Glycine max Annexin (LOC100815639) [C6TFT8]

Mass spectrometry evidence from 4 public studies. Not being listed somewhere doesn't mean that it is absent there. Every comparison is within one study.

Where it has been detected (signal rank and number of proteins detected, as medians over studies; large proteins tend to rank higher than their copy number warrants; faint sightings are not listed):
  leaf | no. 1000 of 4500 (2 studies, 570 to 1500)
  root | no. 1300 of 5500 (1 study)
  radicle | no. 1500 of 3100 (1 study)

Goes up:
  roots including hypocotyl of 4-day-old soybean seedlings, cultivar Enrei; flooding (2 days) vs non-flooded, in wild type: 1.5x (n=3)